# Homo sapiens IGSF8 (Immunoglobulin superfamily member 8) [Q969P0] (entries 1 to 281 of 563)

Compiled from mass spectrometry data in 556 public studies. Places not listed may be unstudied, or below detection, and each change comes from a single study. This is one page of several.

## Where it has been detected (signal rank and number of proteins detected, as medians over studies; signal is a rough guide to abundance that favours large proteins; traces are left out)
  perirhinal cortex [#49 of 4900 (1 study)]
  entorhinal cortex [#67 of 4800 (1 study)]
  CA1 region of hippocampus [#97 of 5300 (1 study)]
  cerebellum [#92 of 3700 (5 studies, 72 to 200)]
  cerebral cortex [#150 of 5500 (5 studies, 110 to 450)]
  temporal cortex [#140 of 4800 (2 studies, 120 to 150)]
  motor cortex [#110 of 3000 (1 study)]
  premotor cortex [#170 of 3700 (1 study)]
  frontal cortex [#210 of 3500 (6 studies, 89 to 280)]
  substantia nigra [#200 of 3200 (4 studies, 180 to 240)]
  brain [#240 of 3800 (5 studies, 79 to 1100)]
  occipital cortex [#240 of 3800 (1 study)]
  brain parenchyma [#95 of 570 (1 study)]
  temporal lobe [#250 of 3800 (1 study)]
  parietal cortex [#260 of 3700 (1 study)]
  hippocampus [#280 of 4100 (4 studies, 98 to 390)]
  middle temporal gyrus [#270 of 3200 (1 study)]
  white matter [#220 of 2000 (6 studies, 140 to 340)]
  sensorimotor cortex [#290 of 3200 (1 study)]
  prefrontal cortex [#220 of 1600 (3 studies, 120 to 650)]
  brain capillary [#110 of 390 (1 study)]
  brainstem [#370 of 4000 (1 study)]
  urine [#200 of 990 (12 studies, middle half 170 to 270)]
  olfactory bulb [#420 of 3000 (2 studies, 360 to 470)]
  cerebellar cortex [#320 of 1500 (1 study)]
  cerebrospinal fluid [#240 of 740 (30 studies, middle half 190 to 280)]
  Purkinje cells [#580 of 3400 (1 study)]
  amygdala [#410 of 1700 (1 study)]
  dentate gyrus [#780 of 4900 (1 study)]
  high-grade glioma [#770 of 4600 (1 study)]
  cerebral arteries [#250 of 430 (1 study)]
  subplate [#360 of 830 (1 study)]
  TT cells [#1200 of 8100 (1 study)]
  hippocampal graft (Homo sapiens with Mus musculus) [#1200 of 7600 (1 study)]
  spinal cord [#430 of 820 (1 study)]
  iris [#800 of 2800 (1 study)]
  451Lu cells [#1000 of 4000 (1 study)]
  skin dermal-epidermal junction [#490 of 920 (1 study)]
  dorsolateral prefrontal cortex [#870 of 2800 (1 study)]
  cerebellar white matter [#500 of 890 (1 study)]
  midbrain organoids [#1300 of 6300 (1 study)]
  Burkitt lymphoma tumor [#1200 of 4900 (1 study)]
  glioblastoma [#1400 of 6400 (3 studies, 250 to 4200)]
  bone marrow plasma cells [#1100 of 3900 (1 study)]
  medulla oblongata [#950 of 2900 (1 study)]
  dorsal subventricular zone [#510 of 770 (1 study)]
  OCI-AML2 cells [#990 of 2700 (1 study)]
  Kasumi-1 cells [#1300 of 4500 (1 study)]
  MNT-1 cells [#1500 of 5800 (2 studies, 1200 to 1800)]
  meninges [#1100 of 2800 (2 studies, 380 to 1700)]
  striatum [#590 of 840 (1 study)]
  glomeruli [#1300 of 4000 (2 studies, 1100 to 1500)]
  LX-2 cells [#1900 of 7300 (2 studies, 470 to 3200)]
  glioblastoma tumor [#1200 of 3100 (1 study)]
  jejunal enteroids [#1800 of 6700 (1 study)]
  temporal artery [#1500 of 4200 (1 study)]
  SK-MEL-28 cells [#2000 of 7000 (2 studies, 1800 to 2100)]
  NT2-D1 cells [#1700 of 4800 (1 study)]
  medulloblastoma tumor [#2300 of 8300 (1 study)]
  glomerulus [#1100 of 1900 (3 studies, 840 to 2000)]
  intestine [#1300 of 2600 (1 study)]
  KYSE-270 cells [#2400 of 8300 (1 study)]
  embryoid bodies [#2600 of 9500 (1 study)]
  liver spheroids [#2100 of 5900 (1 study)]
  cerebral organoids [#2200 of 6800 (4 studies, 2100 to 3700)]
  synovial membrane [#2300 of 7000 (1 study)]
  mesenchymal stem cells [#2200 of 6800 (1 study)]
  occipital artery [#1800 of 4200 (1 study)]
  trigeminal ganglion [#1300 of 2300 (1 study)]
  granulosa cells [#1900 of 4600 (2 studies, 930 to 2800)]
  mature monocyte-derived dendritic cells [#1700 of 3800 (1 study)]
  mature monocyte-derived dendritic cells (Homo sapiens with human herpesvirus 2) [#1700 of 3800 (1 study)]
  NCI-H929 cells [#2700 of 8500 (1 study)]
  SaOS-2 cells [#2100 of 5400 (2 studies, 2000 to 2300)]
  K029A cells [#2400 of 6600 (1 study)]
  thoracic aorta [#2400 of 6800 (1 study)]
  AMO-1 cells [#1900 of 3900 (2 studies, 1500 to 2200)]
  COR-L24 cells [#2700 of 8500 (1 study)]
  monocyte-derived mature dendritic cells (Homo sapiens with Human alphaherpesvirus 2) [#1900 of 3900 (1 study)]
  hepatocyte spheroids [#1700 of 3100 (1 study)]
  placenta barrier model [#2500 of 7000 (1 study)]
  bile duct [#2100 of 4600 (1 study)]
  22Rv1 cells [#2600 of 7000 (2 studies, 1100 to 4000)]
  HMy2.C1R cells [#2700 of 7700 (1 study)]
  monocyte-derived mature dendritic cells [#1900 of 3900 (1 study)]
  WaGa cells (Homo sapiens with Merkel cell polyomavirus) [#2000 of 4200 (1 study)]
  kidney tubules [#2200 of 5000 (1 study)]
  melanoma [#2700 of 7300 (3 studies, 1900 to 2800)]
  skull [#1800 of 3300 (1 study)]
  cortical organoids [#2300 of 4900 (3 studies, 710 to 3300)]
  epidermis [#1700 of 2600 (1 study)]
  melanoma tumor [#1700 of 2700 (1 study)]
  medulloblastoma [#2900 of 7700 (2 studies, 2200 to 3600)]
  liver [#2300 of 4900 (13 studies, middle half 2300 to 2400)]
  Jurkat cells [#2700 of 6700 (12 studies, middle half 2400 to 3200)]
  SK-MEL-239 cells [#2300 of 4700 (1 study)]
  iPSC-derived cortical neurons [#2500 of 5500 (2 studies, 2000 to 3000)]
  T-ALL cells [#2900 of 7500 (1 study)]
  LPS141 cells [#2800 of 6600 (1 study)]
  heart left ventricle [#2800 of 6800 (2 studies, 2500 to 3100)]
  U251 cells [#2600 of 5400 (3 studies, 2200 to 3600)]
  3D bone model [#2000 of 3300 (1 study)]
  MD55A3 cells [#3100 of 7700 (1 study)]
  induced neurons [#3100 of 7600 (3 studies, 2500 to 3800)]
  mammary xenograft tumor (Homo sapiens with Mus musculus) [#3200 of 8100 (1 study)]
  kidney tubulointerstitium [#2900 of 6800 (1 study)]
  telencephalic organoids [#2700 of 5900 (1 study)]
  hepatocytes [#2400 of 4500 (5 studies, 1900 to 2900)]
  kidney [#2600 of 5400 (2 studies, 2300 to 3000)]
  head and neck squamous cell carcinoma tumor [#3400 of 9200 (1 study)]
  mature monocyte-derived dendritic cells (Homo sapiens with human herpesvirus 1) [#2200 of 3800 (1 study)]
  BT-549 cells [#3200 of 7500 (1 study)]
  SH-SY5Y cells [#3300 of 8000 (10 studies, middle half 3100 to 3900)]
  OV231 cells [#3100 of 7200 (1 study)]
  Hs 578T cells [#2800 of 5800 (1 study)]
  D283 Med cells [#3600 of 9600 (1 study)]
  valve interstitial cells [#3300 of 7600 (1 study)]
  iPSC-derived dopaminergic neurons [#3500 of 8800 (1 study)]
  H4 cells [#2700 of 5100 (1 study)]
  monocyte-derived mature dendritic cells (Homo sapiens with Human alphaherpesvirus 1) [#2300 of 3900 (1 study)]
  NCI-H660 cells [#3700 of 9500 (1 study)]
  breast tumor [#2600 of 4900 (3 studies, 530 to 3600)]
  LP-1 cells [#3400 of 8100 (1 study)]
  OVCAR-3 cells [#3500 of 8700 (2 studies, 3500 to 3600)]
  pancreatic neuroendocrine neoplasm [#3200 of 7000 (1 study)]
  LNCaP AI cells [#3100 of 6700 (1 study)]
  right atrium [#2800 of 5200 (2 studies, 2700 to 2800)]
  myotubes [#2600 of 4800 (1 study)]
  right atrial appendage [#2400 of 3900 (1 study)]
  colon goblet cells [#3100 of 6800 (1 study)]
  colorectal tumor [#3800 of 10000 (1 study)]
  Ishikawa cells [#3200 of 6800 (1 study)]
  MOLT-4 cells [#2900 of 5600 (2 studies, 2800 to 3000)]
  craniopharyngioma [#2300 of 3600 (1 study)]
  Merkel cell carcinoma xenograft tumor (Homo sapiens with Mus musculus) [#4000 of 11000 (1 study)]
  iPSC-derived midbrain dopaminergic neurons [#3200 of 6800 (2 studies, 2100 to 4400)]
  OPM-2 cells [#3600 of 8100 (1 study)]
  ovarian tumor [#3400 of 7300 (3 studies, 3000 to 5200)]
  embryonic stem cells [#3400 of 7200 (5 studies, 2200 to 4100)]
  OMM2.3 cells [#2300 of 3300 (1 study)]
  MDA-MB-231 cells [#3200 of 6400 (5 studies, 1900 to 6000)]
  HLE-B3 cells [#2700 of 4600 (1 study)]
  induced pluripotent stem cells [#3600 of 7800 (12 studies, middle half 2900 to 4100)]
  brain organoids (Homo sapiens with Oropouche virus) [#2900 of 5200 (1 study)]
  iPSC-derived neurons [#3400 of 6900 (3 studies, 470 to 3400)]
  OCI-AML3 cells [#2700 of 4300 (1 study)]
  SiHa cells (Homo sapiens with Human papillomavirus type 16) [#2600 of 3900 (1 study)]
  A673 cells [#3200 of 5900 (2 studies, 2900 to 3500)]
  PeTa cells [#2500 of 3700 (1 study)]
  astrocytes (Homo sapiens with Human immunodeficiency virus 1 with Severe acute respiratory syndrome coronavirus 2) [#3100 of 5600 (1 study)]
  CD4+ T cells [#3700 of 7700 (2 studies, 2600 to 4800)]
  prostate cancer cells [#3800 of 8400 (2 studies, 2200 to 5400)]
  astrocytes (Homo sapiens with Severe acute respiratory syndrome coronavirus 2) [#3100 of 5600 (1 study)]
  colon [#2900 of 4800 (3 studies, 2100 to 3400)]
  jejunal enterocytes [#3300 of 6200 (1 study)]
  peripheral blood mononuclear cells [#3400 of 6500 (2 studies, 3200 to 3600)]
  SW480 cells [#3400 of 6500 (3 studies, 3000 to 6000)]
  MM.1S cells [#3300 of 6100 (4 studies, 2700 to 4300)]
  lung [#4200 of 9800 (2 studies, 2800 to 5600)]
  NCI-H1568 cells [#3600 of 7200 (1 study)]
  HFF-1 cells (Homo sapiens with Human betaherpesvirus 5) [#3100 of 5100 (1 study)]
  astrocytes [#3200 of 5600 (1 study)]
  T cells [#2700 of 4000 (1 study)]
  intestinal organoid monolayers (Homo sapiens with microbial community) [#3500 of 6300 (1 study)]
  A-498 cells [#3800 of 7400 (1 study)]
  HepG2 cells [#3700 of 7300 (9 studies, middle half 3500 to 4900)]
  iPSC-derived midbrain progenitor cells [#3600 of 6700 (1 study)]
  JeKo-1 cells [#3300 of 5500 (1 study)]
  Ewing sarcoma cells [#3700 of 7300 (1 study)]
  primary hepatocytes [#3200 of 5400 (2 studies, 2800 to 3600)]
  microglia [#3700 of 7200 (1 study)]
  N/TERT-1 keratinocytes [#3600 of 6900 (1 study)]
  iPSC-derived astrocytes (Homo sapiens with JC polyomavirus) [#3800 of 7600 (1 study)]
  PEO1 cells [#3500 of 6300 (1 study)]
  U2OS cells [#3900 of 7700 (4 studies, 3400 to 4400)]
  proximal tubular epithelial cells [#3600 of 6400 (1 study)]
  OECM-1 cells [#3700 of 6700 (1 study)]
  colorectal adenoma [#3600 of 6300 (2 studies, 3100 to 4000)]
  heart [#3000 of 4400 (2 studies)]
  skin [#3300 of 5400 (1 study)]
  KURAMOCHI cells [#3200 of 5100 (1 study)]
  left atrium [#3300 of 5300 (1 study)]
  LNCaP cells [#3600 of 6300 (4 studies, 980 to 5300)]
  metastatic pancreatic ductal adenocarcinoma tumor [#3800 of 7000 (1 study)]
  SU.86.86 cells [#4000 of 7900 (1 study)]
  MelJuSo cells [#3700 of 6700 (1 study)]
  myocardium [#3500 of 6000 (1 study)]
  A375 cells [#3600 of 6200 (7 studies, 2000 to 5600)]
  HMC3 cells [#4200 of 8100 (2 studies, 2900 to 5500)]
  left ventricle [#3700 of 6100 (2 studies, 3200 to 4100)]
  K562 cells [#4100 of 7600 (4 studies, 2200 to 5400)]
  1321N1 cells [#4900 of 11000 (1 study)]
  WM239A cells [#4000 of 7200 (1 study)]
  fibroblasts [#4100 of 7600 (1 study)]
  A549 cells [#4000 of 7200 (3 studies, 1900 to 6000)]
  Ramos cells [#3900 of 6700 (2 studies, 3500 to 4300)]
  IMR-90 cells [#4100 of 7500 (1 study)]
  retinal pigment epithelium [#4000 of 7100 (1 study)]
  breast [#3900 of 6600 (2 studies, 3700 to 4000)]
  NB1 cells [#4400 of 8300 (2 studies, 4300 to 4400)]
  Flp-In T-REx 293 cells [#4400 of 8300 (1 study)]
  MCF10A cells [#4300 of 7800 (2 studies, 3900 to 4700)]
  JJN-3 cells [#4600 of 8400 (1 study)]
  bone marrow mesenchymal stem cells [#4200 of 7100 (1 study)]
  VL-17A cells [#3900 of 6100 (1 study)]
  SK-MEL-2 cells [#4100 of 6600 (1 study)]
  colon organoids [#4300 of 7500 (1 study)]
  mesangial cells [#4100 of 6800 (1 study)]
  GP2d cells [#4100 of 6700 (1 study)]
  dermal fibroblasts [#3900 of 5800 (3 studies, 2900 to 4300)]
  OE33 cells [#3800 of 5500 (1 study)]
  RPMI-8226 cells [#4000 of 6200 (2 studies, 3000 to 5100)]
  HAP1 cells [#4300 of 7100 (5 studies, 4100 to 4800)]
  RKO cells [#4300 of 7100 (2 studies, 3800 to 4900)]
  HEK293 cells [#4600 of 8200 (9 studies, middle half 4200 to 5100)]
  naive T cells [#3800 of 5400 (1 study)]
  KCNR cells [#4800 of 8700 (1 study)]
  memory T cells [#3800 of 5500 (1 study)]
  enteroids [#4100 of 6300 (1 study)]
  induced hepatocytes [#4000 of 5900 (1 study)]
  ARPE-19 cells [#4700 of 8300 (1 study)]
  SW1463 cells [#4800 of 8600 (1 study)]
  osteoblasts [#4400 of 7100 (1 study)]
  Mast97 cells [#4900 of 8700 (1 study)]
  Huh7 cells [#4500 of 7200 (5 studies, 2200 to 4900)]
  kidney cortex [#4100 of 6200 (1 study)]
  colorectal cancer organoids [#4200 of 6400 (1 study)]
  CD8+ CAR-T cells [#4200 of 6400 (1 study)]
  PC-3 cells [#4400 of 6900 (3 studies, 810 to 6200)]
  SEM cells [#4800 of 8100 (1 study)]
  pancreas [#4200 of 6200 (1 study)]
  OCI-Ly1 cells [#4700 of 7900 (1 study)]
  giant cell tumor of bone cells [#4500 of 7000 (1 study)]
  ovarian clear cell carcinoma cells [#4200 of 6100 (1 study)]
  MDA-MB-468 cells [#5600 of 11000 (1 study)]
  T-REx-293 cells [#5100 of 8900 (1 study)]
  iPSC-derived cardiomyocytes [#5000 of 8600 (2 studies, 4100 to 6000)]
  HEK293T cells [#4800 of 7800 (9 studies, middle half 4000 to 5200)]
  liver metastasis [#4500 of 7000 (1 study)]
  cultured cancer cells [#5000 of 8300 (1 study)]
  osteosarcoma cells [#4600 of 7100 (1 study)]
  HT-1080 cells [#5100 of 8500 (2 studies)]
  pancreatic tumor [#4800 of 7600 (1 study)]
  MCF-7 cells [#4800 of 7800 (5 studies, 3500 to 5100)]
  iPSC-derived neural cells [#5000 of 8300 (1 study)]
  Huh7 cells (Homo sapiens with SARS coronavirus) [#4500 of 6500 (1 study)]
  NALM-6 cells [#5000 of 8100 (1 study)]
  MAST109 cells [#5200 of 8700 (1 study)]
  skin organoid epidermis [#4700 of 7100 (1 study)]
  HCT116 cells [#5300 of 8700 (5 studies, 3100 to 6900)]
  HT-29 cells [#5200 of 8600 (2 studies, 5200 to 5300)]
  U-87 MG cells [#5000 of 7900 (2 studies, 5000 to 5100)]
  lymphoma cell lines [#5500 of 9100 (1 study)]
  DLD-1 cells [#5200 of 8100 (2 studies, 4600 to 5800)]
  HaCaT cells [#5500 of 9000 (2 studies, 4900 to 6100)]
  foreskin fibroblasts [#5000 of 7200 (1 study)]
  LS1034 cells [#5300 of 7900 (1 study)]
  Flp-In 293 cells [#5200 of 7700 (1 study)]
  trophectoderm-like cells [#5700 of 8600 (1 study)]
  PANC-1 cells [#5700 of 8400 (1 study)]
  LS180 cells [#6800 of 11000 (1 study)]

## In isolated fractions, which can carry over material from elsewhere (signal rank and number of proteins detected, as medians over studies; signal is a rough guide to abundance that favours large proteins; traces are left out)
  A3.01 cells, extracellular vesicles [#7 of 770 (1 study)]
  HEK293T cells, extracellular vesicles [#20 of 2300 (4 studies, 9 to 85)]
  OMM2.5 cells, extracellular vesicles [#17 of 1600 (1 study)]
  angular gyrus, Sarkosyl-soluble fraction [#39 of 4000 (1 study)]
  myeloma cell lines, cell surface [#22 of 850 (1 study)]
  L363 cells, cell surface [#46 of 3000 (1 study)]
  angular gyrus, sarkosyl-insoluble fraction [#76 of 7500 (1 study)]
  AMO-1 cells, cell surface [#58 of 2600 (3 studies, 53 to 100)]
  BxPC-3 cells, extracellular vesicles (Homo sapiens with Rattus norvegicus) [#43 of 960 (1 study)]
  C91/PL cells, virions (Homo sapiens with Human T-lymphotropic virus 1) [#64 of 2100 (1 study)]
  REH cells, cell surface [#68 of 2300 (1 study)]
  COLO 205 cells, extracellular vesicles [#67 of 2100 (1 study)]
  B-ALL cell lines, cell surface [#46 of 750 (1 study)]
  glioma cells, extracellular vesicles [#55 of 980 (1 study)]
  iPSC-derived astrocytes, extracellular vesicles (Homo sapiens with JC polyomavirus) [#110 of 3600 (1 study)]
  iPSC-derived astrocytes, extracellular vesicles [#120 of 3600 (1 study)]
  BEL-1 cells, cell surface [#94 of 2300 (1 study)]
  786-O cells, extracellular vesicles [#52 of 690 (1 study)]
  SEM cells, cell surface [#97 of 2400 (1 study)]
  culture medium, virions (Mason-Pfizer monkey virus with Homo sapiens) [#24 of 140 (1 study)]